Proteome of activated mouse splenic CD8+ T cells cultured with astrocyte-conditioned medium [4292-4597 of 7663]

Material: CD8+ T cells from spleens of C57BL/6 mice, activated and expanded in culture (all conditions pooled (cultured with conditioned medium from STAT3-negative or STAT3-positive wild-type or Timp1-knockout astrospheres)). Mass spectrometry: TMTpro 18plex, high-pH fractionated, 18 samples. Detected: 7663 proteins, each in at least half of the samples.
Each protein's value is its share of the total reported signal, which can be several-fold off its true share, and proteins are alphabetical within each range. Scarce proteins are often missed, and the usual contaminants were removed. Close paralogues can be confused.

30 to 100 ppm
Abcb10
Abhd6
Acot13
Acp2
Acss1
Aen
Aff4
Aim2
Akap11
Alkbh8
Apoo
Arel1
Arhgap27
Arhgef18
Arl3
Arpp19
Arrb1
Atf7ip
B4galt1
Bak1
Bcor
Bcr
Blm
Bltp3a
Bmi1
Brd8
C1galt1
Calhm6
Carmil2
Caskin2
Casp2
Ccdc43
Ccdc51
Ccnk
Cd151
Cd226
Cd28
Cd3g
Cd82
Cd9
Cdh2
Cdipt
Cdr2l
Cdyl
Cep170b
Cep97
Chid1
Clasrp
Cln5
Clspn
Cox15
Cox17
Cox7a2l
Cpeb4
Crat
Crocc
Cst7
Cyth1
Dda1
Ddx39b
Degs1
Dennd1b
Dis3l
Dlgap4
Dph2
Dr1
Dtd1
Dynlrb1
Egln1
Eif2ak3
Eif4e
Eif4e2
Eif4enif1
Ell
Elovl5
Endog
Eng
Epdr1
Epm2aip1
Epn1
Ero1b
Espl1
Exoc3l4
Exosc4
Extl3
Faah
Fars2
Fbxo11
Fbxo30
Fbxw8
Fdft1
Fkbp1a
Fkbpl
Fn3krp
Fntb
Frmd8
Gabarapl1
Gcfc2
Ggt7
Gmeb2
Gosr2
Gpat4
Gtpbp10
Gtpbp8
H2-Q4
Hacl1
Haus1
Hddc2
Hmox1
Homer1
Hps3
Hscb
Hypk
Ibtk
Igf2bp1
Ints14
Irf2bp1
Isca1
Isoc1
Isoc2a
Kdm4a
Kdm5a
Kiaa0319l
Kif21a
Knop1
Knstrn
Kpna4
Lactb2
Lamtor2
Lamtor3
Lancl1
Lats1
Leng8
Leo1
Lgmn
Lmf2
Lsm14b
Mad2l1bp
Man1a1
Map2k7
Map6
Map7
Med13
Med27
Mettl1
Mettl17
Mitf
Mlycd
Mmab
Mob3a
Mrpl14
Mrpl27
Mrpl40
Mrpl57
Mrps26
Mrps6
Mtmr10
Mxra7
Myd88
Myo19
Ndufa11
Ndufb5
Nedd1
Nlrx1
Npm3
Odf2
Ogfod3
Orc5
Orc6
Pan3
Pcbd2
Pclaf
Pdap1
Peak1
Pelp1
Pex6
Pfdn1
Pfdn6
Phf23
Phldb2
Pi4kb
Pibf1
Pip5k1c
Pkp2
Plek
Plekhg3
Plxnb1
Pno1
Pnpo
Polr2g
Pon2
Ppp1cc
Ppp2r5c
Ppt2
Prcp
Prkrip1
Psmb4
Psmf1
Ptgr2
Pttg1ip
Q80X32 UPF0461 protein C5orf24 homolog
Q8BGC1 UPF0489 protein C5orf22 homolog
Q922M7 Ashwin
R3hdm1
Rabepk
Rabggtb
Rad17
Rad23b
Rad51ap1
Rapgef1
Rb1cc1
Rbfox2/Rbfox1
Rbm7
Rbms2
Rbx1
Rc3h1
Retreg1
Rgl3
Riok3
Rnf14
rp9
Rsrc2
Rtf2
Rtn1
Rtp4
Rufy3
Sap30l
Scamp4
Scap
Scarb1
Scrn2
Sepsecs
Sgpp1
Sh3bgrl
Sh3glb2
Shc1
Shprh
Siae
Slc25a16
Slc25a46
Slc4a2
Slc9a9
Smarcal1
Smpd2
Smpdl3a
Smyd2
Snupn
Snx15
Sp1
Srp14
Srp19
St3gal6
Stambp
Stim2
Stx12
Sumo1
Tada3
Taf4
Terf2ip
Thg1l
Timm23
Tmed9
Tmem109
Tmem131
Tmem160
Tmem177
Tmem41b
Tmlhe
Tomm20
Tor1aip2
Tradd
Traf2
Trip4
Trp53rka
Ttc3
Ttc9c
Tubgcp6
Ubac2
Ube2e1
Ube2s
Ubp1
Ufc1
Uimc1
Unc119
Uprt
Uqcrq
Vav3
Vipas39
Vma22
Vps4a
Wdr41
Wdr7
Wdr77
Xaf1
Yif1b
Yipf1
Zcchc17
Zfand6
Zfp91
Zfyve19
Zgpat
Znf280c
Znf592
Znf593
Znf865
Zswim8